# OsJ_18495 (Peptide-methionine (R)-S-oxide reductase) in Oryza sativa [A0A8J8XKF1]

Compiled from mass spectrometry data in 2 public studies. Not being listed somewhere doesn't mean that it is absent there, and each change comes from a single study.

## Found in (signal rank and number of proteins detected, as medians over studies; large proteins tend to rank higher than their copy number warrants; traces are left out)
- leaf  no. 1300 of 7700 (2 studies, 450 to 2100)
- seed  no. 3300 of 6000 (1 study)

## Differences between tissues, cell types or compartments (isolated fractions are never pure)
- seed vs leaf [Oryza sativa]: 2.1x lower (n=3)